Ankrd1 (Ankyrin repeat domain-containing protein 1), Rattus norvegicus

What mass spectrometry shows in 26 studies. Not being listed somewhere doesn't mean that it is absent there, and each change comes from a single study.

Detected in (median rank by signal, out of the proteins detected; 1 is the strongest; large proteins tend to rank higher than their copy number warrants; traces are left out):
- cardiomyocytes | rank 830 of 3500 (4 studies, 690 to 1400)
- atrial cardiomyocytes | rank 1200 of 4400 (1 study)
- right ventricle | rank 1100 of 3200 (2 studies, 450 to 1700)
- left atrium | rank 1400 of 5600 (1 study)
- right atrium | rank 1500 of 5700 (1 study)
- heart ventricle | rank 1200 of 2100 (1 study)
- left ventricle | rank 1900 of 5400 (1 study)
- heart | rank 1200 of 2100 (11 studies, middle half 1200 to 1400)
- heart left ventricle | rank 1700 of 3400 (3 studies, 1200 to 1900)
- cardiomyocyte-neuron co-culture | rank 1600 of 2500 (1 study)
- primitive heart tube | rank 3000 of 7100 (1 study)

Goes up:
- LPS-induced septic shock vs saline control — left ventricle of heart of adult male Wistar rats — 2.1× (n=6)
- 4 h after 13.5 min ischemia-reperfusion vs early time point, without preconditioning — left ventricular myocardium of adult male Sprague-Dawley rats — 1.4× (n=8)
- Rbm20 knockout vs wild type — ventricular heart tissue of 3-week-old rats — 2.6× (n=8)
- 7-day myotubes vs undifferentiated myoblasts — membrane-enriched fraction of rat L6 myoblast cell line differentiated into myotubes — 1.5× (n=3)

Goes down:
- Cavβ2 shRNA892 knockdown vs scrambled shRNA — cultured neonatal rat cardiomyocytes — 2.7× (n=4)

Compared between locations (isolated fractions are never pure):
- cardiac fibroblasts vs cardiomyocytes — Rattus norvegicus — quantified only in cardiomyocytes (n=3)